**rplI (Large ribosomal subunit protein bL9) in Bacteroides thetaiotaomicron**

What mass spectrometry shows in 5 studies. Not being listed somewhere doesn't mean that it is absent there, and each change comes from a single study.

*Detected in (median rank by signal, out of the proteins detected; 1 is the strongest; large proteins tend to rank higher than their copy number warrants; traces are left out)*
cultured cells: rank 210 of 1900 (4 studies, 87 to 510)
cultured cells (Bacteroides thetaiotaomicron with Agathobacter rectalis): rank 370 of 2000 (1 study)

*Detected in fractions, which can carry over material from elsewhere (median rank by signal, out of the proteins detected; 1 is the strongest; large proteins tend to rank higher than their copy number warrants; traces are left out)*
cultured cells, membranes: rank 190 of 3200 (1 study)